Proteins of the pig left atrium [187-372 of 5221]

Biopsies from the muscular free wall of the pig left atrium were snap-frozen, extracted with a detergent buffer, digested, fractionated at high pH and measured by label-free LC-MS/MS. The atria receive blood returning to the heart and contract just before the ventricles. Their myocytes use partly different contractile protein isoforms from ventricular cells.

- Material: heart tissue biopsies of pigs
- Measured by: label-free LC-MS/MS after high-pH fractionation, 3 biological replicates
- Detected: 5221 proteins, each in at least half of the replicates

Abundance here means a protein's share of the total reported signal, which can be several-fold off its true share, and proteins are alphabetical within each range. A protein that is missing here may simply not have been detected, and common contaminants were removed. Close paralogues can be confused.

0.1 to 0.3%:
- CFL2 – Cofilin-2
- GC – Uncharacterized protein
- HIST1H1D – Sus scrofa histone H1.3-like protein (LOC595122), mRNA.
- HP – Sus scrofa haptoglobin (HP), mRNA.
- HPX – hemopexin
- LONP1 – Sus scrofa lon peptidase 1, mitochondrial (LONP1), nuclear gene encoding mitochondrial protein, mRNA.
- NDUFA10 – NADH dehydrogenase (ubiquinone) 1 alpha subcomplex, 10, 42kDa
- PFKM – phosphofructokinase, muscle
- PGM5
- UBA1 – ubiquitin-like modifier activating enzyme 1
- UQCRQ – ubiquinol-cytochrome c reductase, complex III subunit VII, 9.5kDa
- YWHAG – tyrosine 3-monooxygenase/tryptophan 5-monooxygenase activation protein, gamma

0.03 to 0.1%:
- ABHD11 – abhydrolase domain containing 11
- ACADS – acyl-CoA dehydrogenase, C-2 to C-3 short chain
- ACOT13 – acyl-CoA thioesterase 13
- ACOT9 – acyl-CoA thioesterase 9
- ACSS1 – acyl-CoA synthetase short-chain family member 1
- ACTN2 – actinin, alpha 2
- ACTN4 – Uncharacterized protein
- ACY1 – Sus scrofa aminoacylase 1 (ACY1), mRNA.
- ADH5 – alcohol dehydrogenase 5 (class III), chi polypeptide
- ADHFE1 – alcohol dehydrogenase, iron containing, 1
- AKR1A1 – aldo-keto reductase family 1, member A1 (aldehyde reductase)
- AKR1B1 – Sus scrofa aldose reductase (ALR2), mRNA.
- ALDH3A2 – aldehyde dehydrogenase 3 family, member A2
- ALDH4A1 – aldehyde dehydrogenase 4 family, member A1
- ALDH5A1 – aldehyde dehydrogenase 5 family, member A1
- ALDH7A1 – aldehyde dehydrogenase 7 family, member A1
- ANK3 – ankyrin 3, node of Ranvier (ankyrin G)
- ANXA1 – annexin A1
- ANXA11 – Annexin
- ATP5E – Sus scrofa ATP synthase, H+ transporting, mitochondrial F1 complex, epsilon subunit (ATP5E), nuclear gene encoding mitochondrial protein, mRNA.
- ATP5J – ATP synthase-coupling factor 6, mitochondrial
- C3 – complement component 3
- CALM3 – Sus scrofa calmodulin 3 (CALM3), mRNA.
- CALR – Calreticulin
- CALU – calumenin
- CANX – calnexin
- CAVIN2 – Uncharacterized protein
- CCT2 – Sus scrofa chaperonin containing TCP1, subunit 2 (beta) (CCT2), mRNA.
- CCT3 – chaperonin containing TCP1, subunit 3 (gamma)
- CCT4 – chaperonin containing TCP1, subunit 4 (delta)
- CCT5 – chaperonin containing TCP1, subunit 5 (epsilon)
- CCT6A – Uncharacterized protein
- CCT8 – chaperonin containing TCP1, subunit 8 (theta)
- CHCHD3 – coiled-coil-helix-coiled-coil-helix domain containing 3
- CLTC – clathrin heavy chain 1
- COL6A2 – Uncharacterized protein
- COQ6 – coenzyme Q6 monooxygenase
- COX2 – Cytochrome c oxidase subunit 2
- CP – ceruloplasmin (ferroxidase)
- CPT1B – carnitine palmitoyltransferase 1B (muscle)
- CPT2 – carnitine palmitoyltransferase 2
- CRAT – carnitine O-acetyltransferase
- CYB5R3 – cytochrome b5 reductase 3
- DBI – Sus scrofa diazepam binding inhibitor (GABA receptor modulator, acyl-CoA binding protein) (DBI), mRNA.
- DCN – Sus scrofa decorin (DCN), mRNA.
- DHRS11 – dehydrogenase/reductase (SDR family) member 11
- DHRS4 – Sus scrofa dehydrogenase/reductase (SDR family) member 4 (DHRS4), mRNA.
- DNASE1L2 – enoyl-CoA delta isomerase 1
- DSP – desmoplakin
- EEF1G – Elongation factor 1-gamma
- ENSSSCG00000000047 – NADH dehydrogenase [ubiquinone] 1 alpha subcomplex subunit 6
- ENSSSCG00000000905 – NADH dehydrogenase (ubiquinone) 1 alpha subcomplex, 12
- ENSSSCG00000002348 – acyl-CoA thioesterase 6
- ENSSSCG00000003903
- ENSSSCG00000008309 – sepiapterin reductase (7,8-dihydrobiopterin:NADP+ oxidoreductase)
- ENSSSCG00000008409 – Uncharacterized protein
- ENSSSCG00000013596 – Uncharacterized protein
- ENSSSCG00000014264 – histidine triad nucleotide binding protein 1
- ENSSSCG00000014371 – NADH dehydrogenase [ubiquinone] 1 alpha subcomplex subunit 2
- ENSSSCG00000016607 – NADH dehydrogenase (ubiquinone) 1 alpha subcomplex, 5
- ENSSSCG00000016998 – nucleophosmin (nucleolar phosphoprotein B23, numatrin)
- ENSSSCG00000017090 – Annexin
- ENSSSCG00000017939
- ENSSSCG00000021091
- ENSSSCG00000022357 – ribosomal protein S27a
- ENSSSCG00000023361 – mitochondrial ribosomal protein S36
- ENSSSCG00000023595 – adenylate kinase 3
- ENSSSCG00000024355 – adenylate kinase 2
- ENSSSCG00000025104 – Uncharacterized protein
- ENSSSCG00000025688 – cytochrome c oxidase subunit VIa polypeptide 2
- ENSSSCG00000026807 – NADH dehydrogenase (ubiquinone) 1 beta subcomplex, 4, 15kDa
- ENSSSCG00000027344
- ENSSSCG00000027879
- ENSSSCG00000028729
- ENSSSCG00000029546 – Uncharacterized protein
- ENSSSCG00000029732 – Uncharacterized protein
- ENSSSCG00000030371 – Uncharacterized protein
- ESD – Sus scrofa esterase D (ESD), mRNA.
- EZR – ezrin
- FERMT2 – fermitin family member 2
- FGA – Fibrinogen alpha chain
- FGG – Sus scrofa fibrinogen gamma chain (FGG), mRNA.
- FHL1 – Sus scrofa four and a half LIM domains 1 protein, isoform C (FHL1C), mRNA.
- GDI2 – GDP dissociation inhibitor 2
- GLO1 – glyoxalase I
- GLUD1 – Sus scrofa glutamate dehydrogenase 1 (GLUD1), nuclear gene encoding mitochondrial protein, mRNA.
- GPD1L – glycerol-3-phosphate dehydrogenase 1-like
- GSTP1 – Uncharacterized protein
- GSTZ1 – glutathione S-transferase zeta 1
- GYG1 – glycogenin 1
- HIBADH
- HINT2 – histidine triad nucleotide binding protein 2
- HMGB1 – high mobility group box 1
- HNRNPA1L2 – Sus scrofa heterogeneous nuclear ribonucleoprotein A1 (HNRNPA1), mRNA.
- HNRNPA2B1
- HNRNPK – heterogeneous nuclear ribonucleoprotein K
- HNRNPU – heterogeneous nuclear ribonucleoprotein U (scaffold attachment factor A)
- HRG – histidine-rich glycoprotein
- HSDL2 – hydroxysteroid dehydrogenase like 2
- HSP90AA1
- HSPA4 – heat shock 70kDa protein 4
- HSPB2 – Uncharacterized protein
- KTN1 – kinectin 1 (kinesin receptor)
- LAMB1 – laminin, beta 1
- LAMC1 – laminin, gamma 1 (formerly LAMB2)
- LDHA – Sus scrofa lactate dehydrogenase A (LDHA), mRNA.
- LGALS1 – lectin, galactoside-binding, soluble, 1
- LMNB1 – lamin B1
- LRPPRC – leucine-rich pentatricopeptide repeat containing
- LUM – lumican
- MAP1B – microtubule-associated protein 1B
- MIF – Macrophage migration inhibitory factor
- MYH4 – Sus scrofa myosin, heavy chain 2, skeletal muscle, adult (MYH2), mRNA.
- NACA – Uncharacterized protein
- NCEH1 – neutral cholesterol ester hydrolase 1
- NDUFA13 – Uncharacterized protein
- NDUFA4 – Sus scrofa NADH dehydrogenase (ubiquinone) 1 alpha subcomplex, 4, 9kDa (NDUFA4), nuclear gene encoding mitochondrial protein, mRNA.
- NDUFB9 – NADH dehydrogenase (ubiquinone) 1 beta subcomplex, 9, 22kDa
- NDUFC2 – NADH dehydrogenase [ubiquinone] 1 subunit C2
- NDUFS2 – NADH dehydrogenase (ubiquinone) Fe-S protein 2, 49kDa (NADH-coenzyme Q reductase)
- NDUFS5 – NADH dehydrogenase (ubiquinone) Fe-S protein 5, 15kDa (NADH-coenzyme Q reductase)
- NDUFS6 – NADH dehydrogenase (ubiquinone) Fe-S protein 6, 13kDa (NADH-coenzyme Q reductase)
- NDUFV3 – NADH dehydrogenase (ubiquinone) flavoprotein 3, 10kDa
- NES – Uncharacterized protein
- NIT2 – nitrilase family, member 2
- NPEPPS – aminopeptidase puromycin sensitive
- NUDFV2 – NADH dehydrogenase (ubiquinone) flavoprotein 2, 24kDa
- OBSCN
- PCCB – Sus scrofa propionyl CoA carboxylase, beta polypeptide (PCCB), nuclear gene encoding mitochondrial protein, mRNA.
- PCMT1 – Sus scrofa protein-L-isoaspartate (D-aspartate) O-methyltransferase (PCMT1), mRNA.
- PDIA4 – protein disulfide isomerase family A, member 4
- PDIA6 – Sus scrofa protein disulfide isomerase family A, member 6 (PDIA6), mRNA.
- PPIF – Peptidyl-prolyl cis-trans isomerase
- PPP2R1A – Sus scrofa protein phosphatase 2, regulatory subunit A, alpha (PPP2R1A), mRNA.
- PRDX1 – peroxiredoxin 1
- PRELP – proline/arginine-rich end leucine-rich repeat protein
- PRKACA – protein kinase, cAMP-dependent, catalytic, alpha
- PRKAR1A – protein kinase, cAMP-dependent, regulatory, type I, alpha
- PRKAR2A – Sus scrofa protein kinase, cAMP-dependent, regulatory, type II, alpha (PRKAR2A), mRNA.
- PSMA1 – Proteasome subunit alpha type
- PYGL – phosphorylase, glycogen, liver
- PZP – Uncharacterized protein
- QDPR – quinoid dihydropteridine reductase
- RAN – GTP-binding nuclear protein Ran
- REEP5 – receptor accessory protein 5
- RPL3 – ribosomal protein L3
- RPL4 – ribosomal protein L4
- RPL6 – Sus scrofa ribosomal protein L6 (RPL6), mRNA.
- RPL7 – ribosomal protein L7
- RPLP2 – 60S acidic ribosomal protein P2
- RPS3A
- RPS4X – Sus scrofa ribosomal protein S4 (RPS4), mRNA.
- SELENBP1 – selenium binding protein 1
- SERPINA1 – serpin peptidase inhibitor, clade A (alpha-1 antiproteinase, antitrypsin), member 1
- SERPINA3-2 – Sus scrofa alpha-1-antichymotrypsin 2 (SERPINA3-2), mRNA.
- SERPINC1 – serpin peptidase inhibitor, clade C (antithrombin), member 1
- SLC25A13 – solute carrier family 25 (aspartate/glutamate carrier), member 13
- SMYD1 – SET and MYND domain containing 1
- SPTB – spectrin, beta, erythrocytic
- STIP1
- SUCLG1 – succinate-CoA ligase, alpha subunit
- TAGLN – transgelin
- TCP1 – t-complex 1
- TGFBI – transforming growth factor, beta-induced, 68kDa
- TMOD1 – Uncharacterized protein
- TMSB4X – Sus scrofa thymosin beta 4, X-linked (TMSB4X), mRNA.
- TNNI1 – troponin I type 1 (skeletal, slow)
- TPM2 – Sus scrofa tropomyosin 2 (beta) (TPM2), mRNA.
- TPM3 – Sus scrofa tropomyosin 3 (TPM3), mRNA.
- TUBA1B – Tubulin alpha-1B chain
- TUBB – Tubulin beta chain
- TXN – Sus scrofa thioredoxin (TXN), mRNA.
- VAPB – Sus scrofa VAMP (vesicle-associated membrane protein)-associated protein B and C (VAPB), mRNA.
- YWHAH – tyrosine 3-monooxygenase/tryptophan 5-monooxygenase activation protein, eta